**sltm, SAFB-like transcription modulator, Danio rerio**

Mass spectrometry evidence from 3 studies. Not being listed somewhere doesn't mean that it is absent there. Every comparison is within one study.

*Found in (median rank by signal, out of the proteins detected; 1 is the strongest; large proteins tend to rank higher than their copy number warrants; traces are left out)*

- larval trunk; rank 3000 of 5700 (1 study)
- PAC2 cells; rank 3400 of 6400 (1 study)
- liver; rank 3400 of 5200 (1 study)